# Escherichia coli tusD (Sulfurtransferase TusD)

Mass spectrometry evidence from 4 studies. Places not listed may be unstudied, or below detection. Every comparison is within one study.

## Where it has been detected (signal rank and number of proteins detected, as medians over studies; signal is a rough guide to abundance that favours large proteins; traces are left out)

• cultured cells; rank 1500 of 2500 (2 studies, 1200 to 1700)
• biofilm; rank 1700 of 2400 (1 study)

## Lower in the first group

• Escherichia coli K-12 cells; editing-deficient IleRS vs wild-type IleRS, both with clpB deletion and norvaline added: 1.5× (n=4)